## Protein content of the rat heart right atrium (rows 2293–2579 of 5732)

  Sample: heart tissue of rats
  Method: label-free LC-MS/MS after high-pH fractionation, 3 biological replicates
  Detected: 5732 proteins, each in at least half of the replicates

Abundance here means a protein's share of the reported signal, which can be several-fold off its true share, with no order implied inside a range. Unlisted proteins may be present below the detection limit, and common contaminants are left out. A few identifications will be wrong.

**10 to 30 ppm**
Gene,Accession,Name
Abcb10,ENSRNOP00000024232,"ATP-binding cassette, subfamily B (MDR/TAP), member 10"
Abhd10,ENSRNOP00000043990,abhydrolase domain containing 10
Abi3bp,ENSRNOP00000049004,"ABI family, member 3 (NESH) binding protein"
Acaca,ENSRNOP00000049438,acetyl-CoA carboxylase alpha
Acin1,ENSRNOP00000018982,apoptotic chromatin condensation inducer 1
Acot11,ENSRNOP00000010396,acyl-CoA thioesterase 11
Acox3,ENSRNOP00000042002,"acyl-CoA oxidase 3, pristanoyl"
Add2,ENSRNOP00000021491,adducin 2 (beta)
Ahcyl1,ENSRNOP00000059145,adenosylhomocysteinase-like 1
Akap13,ENSRNOP00000014802,A kinase (PRKA) anchor protein 13
Aldoc,P09117,Fructose-bisphosphate aldolase C
Alpk2,ENSRNOP00000043873,alpha-kinase 2
Ankmy2,ENSRNOP00000062801,ankyrin repeat and MYND domain containing 2
Ap1s2,ENSRNOP00000063764,"adaptor-related protein complex 1, sigma 2 subunit"
Apcs,ENSRNOP00000012092,"amyloid P component, serum"
Arf4,P61751,ADP-ribosylation factor 4
Arih1,ENSRNOP00000013581,ariadne RBR E3 ubiquitin protein ligase 1
Armc10,B1WBW4,Armadillo repeat-containing protein 10
Arpc5,ENSRNOP00000061516,"actin related protein 2/3 complex, subunit 5"
As3mt,ENSRNOP00000027223,arsenite methyltransferase
Asap2,ENSRNOP00000057153,"ArfGAP with SH3 domain, ankyrin repeat and PH domain 2"
Atg3,Q6AZ50,Ubiquitin-like-conjugating enzyme ATG3
Atp8a1,ENSRNOP00000042148,"ATPase, aminophospholipid transporter (APLT), class I, type 8A, member 1"
Bag5l1,ENSRNOP00000015333,BCL2-associated athanogene 5
Baiap2,Q6GMN2,BAR/IMD domain-containing adapter protein 2
Bola3,ENSRNOP00000030813,bolA family member 3
Brcc3,B2RYM5,Lys-63-specific deubiquitinase BRCC36
C4bpa,ENSRNOP00000005461,"complement component 4 binding protein, alpha"
C8g,ENSRNOP00000058619,"complement component 8, gamma polypeptide"
Capza1,ENSRNOP00000052868,"capping protein (actin filament) muscle Z-line, alpha 1"
Ccar1,ENSRNOP00000059432,cell division cycle and apoptosis regulator 1
Ccdc90b,Q4V897,"Coiled-coil domain-containing protein 90B, mitochondrial"
Ccdc91,Q6AY97,Coiled-coil domain-containing protein 91
Cd151,ENSRNOP00000066223,CD151 antigen-like
Cd163,ENSRNOP00000058828,CD163 molecule
Cd1d1,ENSRNOP00000022150,CD1d1 molecule
Cd2ap,ENSRNOP00000016291,CD2-associated protein
Cdh5,ENSRNOP00000017983,cadherin 5
Cfd,ENSRNOP00000015029,complement factor D (adipsin)
Cfi,ENSRNOP00000032881,complement factor I
Chchd6,ENSRNOP00000023122,coiled-coil-helix-coiled-coil-helix domain containing 6
Chmp1a,ENSRNOP00000021475,charged multivesicular body protein 1A
Chmp4bl1,ENSRNOP00000045686,charged multivesicular body protein 4B
Chrac1,ENSRNOP00000012121,chromatin accessibility complex 1
Coa3,ENSRNOP00000027782,cytochrome C oxidase assembly factor 3
Col1a2,ENSRNOP00000016423,"collagen, type I, alpha 2"
Commd3,Q6P9U3,COMM domain-containing protein 3
Commd9,ENSRNOP00000006628,COMM domain containing 9
Cope,ENSRNOP00000027381,"coatomer protein complex, subunit epsilon"
Coro7,ENSRNOP00000006067,coronin 7
Cox15,ENSRNOP00000023215,cytochrome c oxidase assembly protein COX15 homolog
Cox20,ENSRNOP00000006154,COX20 cytochrome C oxidase assembly factor
Cpne1,D4A1R8,Copine-1
Crppa,Q5S6T3,D-ribitol-5-phosphate cytidylyltransferase
Csnk1a1,ENSRNOP00000051516,"casein kinase 1, alpha 1"
Ctgf,ENSRNOP00000020528,connective tissue growth factor
Ctsl,ENSRNOP00000025462,cathepsin L
Cuta,ENSRNOP00000000568,cutA divalent cation tolerance homolog (E. coli)
Dad1,ENSRNOP00000012233,defender against cell death 1
Dars2,Q3KRD0,"Aspartate--tRNA ligase, mitochondrial"
Dcaf11,ENSRNOP00000056736,DDB1 and CUL4 associated factor 11
Dcakd,Q6AY55,Dephospho-CoA kinase domain-containing protein
Ddi2,ENSRNOP00000068216,DNA-damage inducible protein 2
Ddx19a,ENSRNOP00000024793,DEAD (Asp-Glu-Ala-Asp) box polypeptide 19A
Dffa,ENSRNOP00000063043,"DNA fragmentation factor, alpha subunit"
Dhodh,ENSRNOP00000061315,dihydroorotate dehydrogenase (quinone)
Diablo,ENSRNOP00000046476,"diablo, IAP-binding mitochondrial protein"
Diaph1,ENSRNOP00000057176,diaphanous-related formin 1
Dnajc19,ENSRNOP00000065070,"DnaJ (Hsp40) homolog, subfamily C, member 19"
Efl1,ENSRNOP00000049519,elongation factor Tu GTP binding domain containing 1
Eif2a,ENSRNOP00000018022,eukaryotic translation initiation factor 2A
Emd,ENSRNOP00000053121,emerin
Enpp3,ENSRNOP00000018695,ectonucleotide pyrophosphatase/phosphodiesterase 3
ENSRNOG00000045555,ENSRNOP00000064235,reactive oxygen species modulator 1
ENSRNOG00000045730,ENSRNOP00000062782,profilin-2-like
ENSRNOG00000047963,ENSRNOP00000065252,Uncharacterized protein
Erlin2,B5DEH2,Erlin-2
Fam120b,ENSRNOP00000002036,family with sequence similarity 120B
Fam136a,B0BN94,Protein FAM136A
Fam98b,ENSRNOP00000038007,"family with sequence similarity 98, member B"
Fblim1,ENSRNOP00000040868,filamin binding LIM protein 1
Fbln2,ENSRNOP00000009696,fibulin 2
Fbxo40,ENSRNOP00000003340,F-box protein 40
Fdxr,ENSRNOP00000004592,ferredoxin reductase
Fhit,ENSRNOP00000009393,fragile histidine triad
Fhod3,ENSRNOP00000044723,formin homology 2 domain containing 3
Fkbp10,ENSRNOP00000022029,FK506 binding protein 10
Fkbp15,ENSRNOP00000002083,FK506 binding protein 15
Fmo1,P36365,Flavin-containing monooxygenase 1
Fn3krp,ENSRNOP00000051799,fructosamine-3-kinase-related protein
Fryl,ENSRNOP00000003061,FRY-like
FtsH1,ENSRNOP00000065166,YME1-like 1 ATPase
Fubp3,ENSRNOP00000021871,far upstream element (FUSE) binding protein 3
Gcom1,ENSRNOP00000023153,myocardial zonula adherens protein
Gdpd1,ENSRNOP00000048572,glycerophosphodiester phosphodiesterase domain containing 1
Gfm2,ENSRNOP00000043087,"G elongation factor, mitochondrial 2"
Ghitm,ENSRNOP00000018723,growth hormone inducible transmembrane protein
Glb1,ENSRNOP00000013632,"galactosidase, beta 1"
Glul,ENSRNOP00000065890,glutamate-ammonia ligase
Gmppa,Q5XIC1,Mannose-1-phosphate guanylyltransferase regulatory subunit alpha
Gna11,ENSRNOP00000007498,"guanine nucleotide binding protein, alpha 11"
Gnas,ENSRNOP00000066164,GNAS complex locus
Gnb3,P52287,Guanine nucleotide-binding protein G(I)/G(S)/G(T) subunit beta-3
Golga5,ENSRNOP00000010385,golgin A5
Gpcpd1,ENSRNOP00000028890,glycerophosphocholine phosphodiesterase GDE1 homolog (S. cerevisiae)
Grhpr,ENSRNOP00000046867,glyoxylate reductase/hydroxypyruvate reductase
Gsk3a,ENSRNOP00000027677,glycogen synthase kinase 3 alpha
Gtpbp3,Q5PQQ1,"5-taurinomethyluridine-[tRNA] synthase subunit GTPB3, mitochondrial"
H1-1,D4A3K5,Histone H1.1
Hint3,ENSRNOP00000019047,histidine triad nucleotide binding protein 3
Hn1,ENSRNOP00000004862,hematological and neurological expressed 1
Hnrnph3,ENSRNOP00000064570,heterogeneous nuclear ribonucleoprotein H3 (2H9)
Hoga1,ENSRNOP00000047674,4-hydroxy-2-oxoglutarate aldolase 1
Hook3,ENSRNOP00000019281,hook microtubule-tethering protein 3
Hsdl1,ENSRNOP00000020860,hydroxysteroid dehydrogenase like 1
Hspa12a,ENSRNOP00000024548,heat shock protein 12A
Htra2,ENSRNOP00000030076,HtrA serine peptidase 2
ifitm3,P26376,Interferon-induced transmembrane protein 3
Igtp,ENSRNOP00000034525,interferon gamma induced GTPase
Isca1,ENSRNOP00000024781,iron-sulfur cluster assembly 1
Itsn1,ENSRNOP00000045513,intersectin 1 (SH3 domain protein)
Lamp2,P17046,Lysosome-associated membrane glycoprotein 2
Lbr,ENSRNOP00000031360,lamin B receptor
Lgmn,ENSRNOP00000010101,legumain
Lias,Q5XIH4,"Lipoyl synthase, mitochondrial"
LOC360919,ENSRNOP00000057287,similar to alpha-fetoprotein
Lrrc10,ENSRNOP00000067755,leucine-rich repeat-containing 10
Lrrc4b,P0CC10,Leucine-rich repeat-containing protein 4B
Lsm6,ENSRNOP00000066203,Sm protein F-like
Lyn,Q07014,Tyrosine-protein kinase Lyn
Magp-36,ENSRNOP00000054690,Uncharacterized protein
Mcu,ENSRNOP00000067686,mitochondrial calcium uniporter
Mgp,ENSRNOP00000007577,matrix Gla protein
Mgst3,ENSRNOP00000005719,microsomal glutathione S-transferase 3
Mia2,ENSRNOP00000006995,cutaneous T-cell lymphoma-associated antigen 5 homolog
Mmaa,ENSRNOP00000015508,methylmalonic aciduria (cobalamin deficiency) cblA type
Mmab,ENSRNOP00000067717,methylmalonic aciduria (cobalamin deficiency) cblB type
Mob1a,ENSRNOP00000063824,MOB kinase activator 1A
Mob4,ENSRNOP00000020536,"MOB family member 4, phocein"
Mpp6,ENSRNOP00000037380,"membrane protein, palmitoylated 6 (MAGUK p55 subfamily member 6)"
Mpp7,Q5U2Y3,MAGUK p55 subfamily member 7
Mrpl13,ENSRNOP00000005815,mitochondrial ribosomal protein L13
Mrpl22,ENSRNOP00000029336,mitochondrial ribosomal protein L22
Mrpl24,Q66H47,Large ribosomal subunit protein uL24m
Mrpl28,ENSRNOP00000027662,mitochondrial ribosomal protein L28
Mrpl38,Q5PQN9,Large ribosomal subunit protein mL38
Mrpl41,ENSRNOP00000042070,mitochondrial ribosomal protein L41
Mrpl46,Q5RK00,Large ribosomal subunit protein mL46
Mrps16,ENSRNOP00000009207,mitochondrial ribosomal protein S16
Mrps17,ENSRNOP00000001229,mitochondrial ribosomal protein S17
Mrps30,ENSRNOP00000016190,mitochondrial ribosomal protein S30
Mrps6,ENSRNOP00000002752,mitochondrial ribosomal protein S6
Msrb2,Q4FZX5,"Methionine-R-sulfoxide reductase B2, mitochondrial"
Mtm1,Q6AXQ4,Myotubularin
Myadm,ENSRNOP00000022264,myeloid-associated differentiation marker
Myef2,ENSRNOP00000007103,myelin expression factor 2
Myg1,Q641W2,MYG1 exonuclease
Myof,ENSRNOP00000021546,myoferlin
Napepld,ENSRNOP00000015322,N-acyl phosphatidylethanolamine phospholipase D
Napg,ENSRNOP00000061787,"N-ethylmaleimide-sensitive factor attachment protein, gamma"
Narfl,ENSRNOP00000026518,nuclear prelamin A recognition factor-like
Nek9,ENSRNOP00000060440,NIMA-related kinase 9
Nfic,ENSRNOP00000006168,nuclear factor I/C
Nfkb1,ENSRNOP00000028944,nuclear factor of kappa light polypeptide gene enhancer in B-cells 1
Ngly1,Q5XI55,Peptide-N(4)-(N-acetyl-beta-glucosaminyl)asparagine amidase
Nherf1,Q9JJ19,Na(+)/H(+) exchange regulatory cofactor NHE-RF1
Nisch,ENSRNOP00000032758,nischarin
Nol3,ENSRNOP00000020908,nucleolar protein 3 (apoptosis repressor with CARD domain)
Nos3,ENSRNOP00000013058,"nitric oxide synthase 3, endothelial cell"
Nudcd3,ENSRNOP00000068196,NudC domain containing 3
Nudt3,ENSRNOP00000000581,nudix (nucleoside diphosphate linked moiety X)-type motif 3
Nup133,ENSRNOP00000024182,nucleoporin 133
Nup155,ENSRNOP00000042749,nucleoporin 155
Olfml3,ENSRNOP00000026075,olfactomedin-like 3
Osgep,Q9WVS2,tRNA N6-adenosine threonylcarbamoyltransferase
Ostf1,ENSRNOP00000016871,osteoclast stimulating factor 1
P4ha1,ENSRNOP00000064405,"prolyl 4-hydroxylase, alpha polypeptide I"
Palm2,ENSRNOP00000067929,paralemmin 2
Parp3,ENSRNOP00000017224,"poly (ADP-ribose) polymerase family, member 3"
Pcbd2,ENSRNOP00000067457,pterin 4 alpha carbinolamine dehydratase/dimerization cofactor of hepatocyte nuclear factor 1 alpha (TCF1) 2
Pcna,P04961,Proliferating cell nuclear antigen
Pdf,ENSRNOP00000036742,peptide deformylase (mitochondrial)
Pds5b,ENSRNOP00000063199,"PDS5, regulator of cohesion maintenance, homolog B (S. cerevisiae)"
Pecam1,ENSRNOP00000044403,platelet/endothelial cell adhesion molecule 1
Pelo,ENSRNOP00000038406,pelota homolog (Drosophila)
Phospho1,ENSRNOP00000007352,"phosphatase, orphan 1"
Pigw,ENSRNOP00000060195,"phosphatidylinositol glycan anchor biosynthesis, class W"
Plek,Q4KM33,Pleckstrin
Plekhf1,Q68FU1,Pleckstrin homology domain-containing family F member 1
Plvap,Q9WV78,Plasmalemma vesicle-associated protein
Plxnd1,ENSRNOP00000033101,plexin D1
Postn,ENSRNOP00000017453,"periostin, osteoblast specific factor"
Ppm1g,ENSRNOP00000029414,"protein phosphatase, Mg2+/Mn2+ dependent, 1G"
Ppp2r5c,ENSRNOP00000007595,"protein phosphatase 2, regulatory subunit B, gamma"
Ppp2r5e,ENSRNOP00000006755,"protein phosphatase 2, regulatory subunit B, epsilon isoform"
Ppt1,ENSRNOP00000017998,palmitoyl-protein thioesterase 1
Prkra,ENSRNOP00000015624,"protein kinase, interferon inducible double stranded RNA dependent activator"
Psip1,ENSRNOP00000016130,PC4 and SFRS1 interacting protein 1
PxF,ENSRNOP00000065867,peroxisomal biogenesis factor 19-like
Rab2b,ENSRNOP00000057211,"RAB2B, member RAS oncogene family"
Rab3gap1,ENSRNOP00000005289,similar to RAB3 GTPase-activating protein
Rab8a,ENSRNOP00000020748,"RAB8A, member RAS oncogene family"
Rad23a,ENSRNOP00000004042,RAD23 homolog A (S. cerevisiae)
Ranbp3,ENSRNOP00000067560,RAN binding protein 3
Rap1b,ENSRNOP00000009511,"RAP1B, member of RAS oncogene family"
Rap1gds1,ENSRNOP00000021457,"RAP1, GTP-GDP dissociation stimulator 1"
Raph1,ENSRNOP00000033491,Ras association (RalGDS/AF-6) and pleckstrin homology domains 1
Rasa1,ENSRNOP00000047300,RAS p21 protein activator (GTPase activating protein) 1
Rbbp4,ENSRNOP00000036568,retinoblastoma binding protein 4
Rdh13,ENSRNOP00000031331,retinol dehydrogenase 13 (all-trans/9-cis)
Rdh14,ENSRNOP00000006020,retinol dehydrogenase 14 (all-trans/9-cis/11-cis)
Renbp,ENSRNOP00000053175,renin binding protein
RGD1311345,ENSRNOP00000057961,similar to CG9752-PA
RGD1311744,ENSRNOP00000038608,similar to RIKEN cDNA 5830475I06
rMCP-1,ENSRNOP00000028012,mast cell protease 1-like 1
Rps15,P62845,Small ribosomal subunit protein uS19
Rps27l,ENSRNOP00000067129,ribosomal protein S27-like
Rras,D3Z8L7,Ras-related protein R-Ras
Rrm1,ENSRNOP00000064166,ribonucleotide reductase M1
Rtn1,ENSRNOP00000064845,reticulon 1
Rufy1,ENSRNOP00000004740,RUN and FYVE domain containing 1
S100a13,ENSRNOP00000016519,S100 calcium binding protein A13
Sar1b,Q5HZY2,Small COPII coat GTPase SAR1B
Scarb2,ENSRNOP00000003052,"scavenger receptor class B, member 2"
Scfd2,ENSRNOP00000037023,sec1 family domain containing 2
Sco1,ENSRNOP00000039202,SCO1 cytochrome c oxidase assembly protein
Scrib,ENSRNOP00000044022,scribbled planar cell polarity protein
Scyl2,ENSRNOP00000002638,SCY1-like 2 (S. cerevisiae)
Septin1,Q5EB96,Septin-1
Setd7,ENSRNOP00000017736,SET domain containing (lysine methyltransferase) 7
Sf1,ENSRNOP00000028628,splicing factor 1
Sik3,ENSRNOP00000067534,SIK family kinase 3
Snap23,ENSRNOP00000064401,synaptosomal-associated protein 23
Snrpa1,ENSRNOP00000016758,U2 small nuclear ribonucleoprotein polypeptide A-like
Snrpe,ENSRNOP00000047775,small nuclear ribonucleoprotein E-like
Snx6,ENSRNOP00000007300,sorting nexin 6
Snx9,ENSRNOP00000066186,sorting nexin 9
Spcs2,ENSRNOP00000024772,signal peptidase complex subunit 2 homolog (S. cerevisiae)
Srpk3,ENSRNOP00000026211,SRSF protein kinase 3
Srrt,ENSRNOP00000065372,serrate RNA effector molecule homolog (Arabidopsis)
Ssr1,ENSRNOP00000019040,"signal sequence receptor, alpha"
Ssr3,ENSRNOP00000014912,"signal sequence receptor, gamma"
Ssr4,ENSRNOP00000063309,"signal sequence receptor, delta"
Stim1,ENSRNOP00000027685,stromal interaction molecule 1
Stt3b,ENSRNOP00000017243,"STT3B, subunit of the oligosaccharyltransferase complex (catalytic)"
Susd2,ENSRNOP00000062972,sushi domain containing 2
Synpo,ENSRNOP00000025989,synaptopodin
Sypl1,ENSRNOP00000063771,synaptophysin-like 1
Taco1,B2RYT9,Translational activator of cytochrome c oxidase 1
Tanc1,ENSRNOP00000033136,"tetratricopeptide repeat, ankyrin repeat and coiled-coil containing 1"
Tango2,ENSRNOP00000044441,transport and golgi organization 2 homolog (Drosophila)
Tapbp,ENSRNOP00000045630,TAP binding protein (tapasin)
Tarsl2,ENSRNOP00000041293,threonyl-tRNA synthetase-like 2
Tbc1d9b,ENSRNOP00000047447,"TBC1 domain family, member 9B (with GRAM domain)"
Tbce,Q5FVQ9,Tubulin-specific chaperone E
Tep1,ENSRNOP00000012235,telomerase associated protein 1
Thbs1,ENSRNOP00000066041,thrombospondin 1
Them4,Q566R0,Acyl-coenzyme A thioesterase THEM4
Timp3,ENSRNOP00000005746,TIMP metallopeptidase inhibitor 3
Tkfc,Q4KLZ6,Triokinase/FMN cyclase
Tmed2,Q63524,Transmembrane emp24 domain-containing protein 2
Tra2b,ENSRNOP00000002429,transformer 2 beta homolog (Drosophila)
Trak1,ENSRNOP00000026106,"trafficking protein, kinesin binding 1"
Trappc6b,ENSRNOP00000005568,trafficking protein particle complex 6B
Trim32,ENSRNOP00000013675,tripartite motif-containing 32
Triobp,ENSRNOP00000060592,TRIO and F-actin binding protein
Tsta3,ENSRNOP00000012306,tissue specific transplantation antigen P35B
Twf1,ENSRNOP00000030138,twinfilin actin-binding protein 1
U2af1,ENSRNOP00000067005,U2 small nuclear RNA auxiliary factor 1
Uba5,Q5M7A4,Ubiquitin-like modifier-activating enzyme 5
Ube2d3,P61078,Ubiquitin-conjugating enzyme E2 D3
Ube2g1,P62255,Ubiquitin-conjugating enzyme E2 G1
Ube2i,ENSRNOP00000024406,ubiquitin-conjugating enzyme E2I
Uchl5,ENSRNOP00000004881,ubiquitin carboxyl-terminal hydrolase L5
Ufc1,Q6BBI8,Ubiquitin-fold modifier-conjugating enzyme 1
Umps,ENSRNOP00000002450,uridine monophosphate synthetase
Usp10,ENSRNOP00000022432,ubiquitin specific peptidase 10
Vldlr,ENSRNOP00000036229,very low density lipoprotein receptor
Vps13d,ENSRNOP00000022185,vacuolar protein sorting 13 homolog D (S. cerevisiae)
Vps35l,Q5XI83,VPS35 endosomal protein-sorting factor-like
Washc2c,ENSRNOP00000015620,"family with sequence similarity 21, member C"
Wbp2,ENSRNOP00000010826,WW domain binding protein 2
Wnk1,Q9JIH7,Serine/threonine-protein kinase WNK1
Ykt6,Q5EGY4,Synaptobrevin homolog YKT6
Ythdf3,ENSRNOP00000060081,"YTH domain family, member 3"
Zc3h15,Q6U6G5,Zinc finger CCCH domain-containing protein 15
Zfp207,ENSRNOP00000000253,zinc finger protein 207